YLR419W, Putative ATP-dependent RNA helicase YLR419W in Saccharomyces cerevisiae [Q06698]

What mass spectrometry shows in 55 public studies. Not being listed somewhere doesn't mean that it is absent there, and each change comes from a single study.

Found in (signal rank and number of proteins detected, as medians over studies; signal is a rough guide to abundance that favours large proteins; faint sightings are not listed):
  cultured cells; no. 1500 of 3700 (46 studies, middle half 1000 to 2000)

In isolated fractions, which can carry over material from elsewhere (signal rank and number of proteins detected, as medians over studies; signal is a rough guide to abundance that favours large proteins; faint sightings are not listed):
  cultured cells, carbonate-washed membranes; no. 340 of 2900 (1 study)
  cultured cells, 24,000 g pellet; no. 390 of 3400 (1 study)
  cultured cells, crude membranes; no. 390 of 3500 (1 study)
  cultured cells, 12,000 g pellet; no. 460 of 3600 (1 study)
  cultured cells, chromatin; no. 520 of 4300 (2 studies, 470 to 560)
  cultured cells, 78,000 g pellet; no. 420 of 2800 (1 study)
  cultured cells, insoluble fraction; no. 500 of 3300 (1 study)
  cultured cells, 6,000 g pellet; no. 680 of 4000 (1 study)
  cultured cells, nucleus; no. 730 of 3400 (1 study)
  cultured cells, 1,000 g pellet; no. 890 of 3900 (1 study)
  cultured cells, 3,000 g pellet; no. 980 of 3900 (1 study)

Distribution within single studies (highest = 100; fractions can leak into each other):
  fractions of cultured cells: carbonate-washed membranes 100, crude membranes 83, whole 50, ER membranes, Rtn1 immunoisolation 39
  fractions of cultured cells: 24,000 g pellet 100, 12,000 g pellet 92, 6,000 g pellet 78, 78,000 g pellet 77, down to cytosol 1

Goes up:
  exponentially growing Saccharomyces cerevisiae W303 cells in YEPD medium at 25 °C; ubc4 deletion vs wild type: 1.5-fold (n=3)

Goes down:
  soluble fraction of Saccharomyces cerevisiae cultures; 46 °C for 10 min vs 25 °C: 3.8-fold (n=3)
  Saccharomyces cerevisiae chemostat cultures at dilution rate 0.2 per hour; nitrogen limitation (C/N 30) vs carbon limitation: 1.3-fold (n=2)
  Saccharomyces cerevisiae chemostat cultures at dilution rate 0.2 per hour; nitrogen limitation (C/N 50) vs carbon limitation: 1.4-fold (n=2)
  clarified lysate of Saccharomyces cerevisiae BY4742 cells from log-phase culture; desiccated and rehydrated soluble fraction vs total lysate: 1.6-fold (n=3)

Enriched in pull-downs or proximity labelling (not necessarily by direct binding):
  anti-HA pull-downs from Saccharomyces cerevisiae cell lysates; HA-PUB1 WT pull-down vs background control pull-down: 6.8-fold (n=5)
  pull-downs with DNA baits from soluble protein extracts of telomerase-negative (tlc1) Saccharomyces cerevisiae cells at senescence; telomeric DNA bait vs control DNA bait pull-down: 6-fold (n=4)
  Saccharomyces cerevisiae eIF2A-TAP strain with catalytic-dead Xrn1 (D206A), grown in YPGlu medium; eIF2A-TAP pull-down vs total lysate input: 3.1-fold (n=6)
  Xrn1-TAP affinity purifications from Saccharomyces cerevisiae (BY4741 background) vs total cell extracts of Saccharomyces cerevisiae Xrn1-TAP strain (BY4741 background); Xrn1-TAP eluate vs total cell extract, post-diauxic shift: quantified only in Xrn1-TAP eluate (n=3)

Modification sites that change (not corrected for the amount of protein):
  S140 phosphorylation (Q06698): Saccharomyces cerevisiae cells grown in SD medium; 8 days of starvation vs exponential growth, both untreated: quantified only in day 8 untreated (n=3)
  S54 phosphorylation (Q06698): Saccharomyces cerevisiae wild-type cells grown in synthetic dextrose complete medium; nitrogen starvation vs exponential growth, wild type: 1.7-fold lower (n=6)
  S554 phosphorylation (Q06698): Saccharomyces cerevisiae wild-type cells grown in synthetic dextrose complete medium; nitrogen starvation vs exponential growth, wild type: 3-fold higher (n=6)
  S57 phosphorylation (Q06698): Saccharomyces cerevisiae wild-type cells grown in synthetic dextrose complete medium; nitrogen starvation vs exponential growth, wild type: 1.7-fold lower (n=6)
  S9 phosphorylation (Q06698): Saccharomyces cerevisiae cells grown in SD medium; 8 days of starvation vs exponential growth, both untreated: 2.9-fold higher (n=3)
  S9 phosphorylation (Q06698): Saccharomyces cerevisiae BY4741 cells; starvation vs exponential growth: 4.8-fold higher (n=2)
  T13 phosphorylation (Q06698): Saccharomyces cerevisiae cells grown in synthetic dextrose complete medium; rapamycin for 1 h vs untreated, in npr1 deletion cells: 2.2-fold higher (n=3)
  T13 phosphorylation (Q06698): Saccharomyces cerevisiae cells grown in SD medium; 8 days of starvation vs exponential growth, both untreated: 2.9-fold higher (n=3)
  T13 phosphorylation (Q06698): Saccharomyces cerevisiae wild-type cells grown in synthetic dextrose complete medium; nitrogen starvation vs exponential growth, wild type: 2.4-fold higher (n=6)
  T13 phosphorylation (Q06698): Saccharomyces cerevisiae BY4741 cells; starvation vs exponential growth: 5-fold higher (n=2)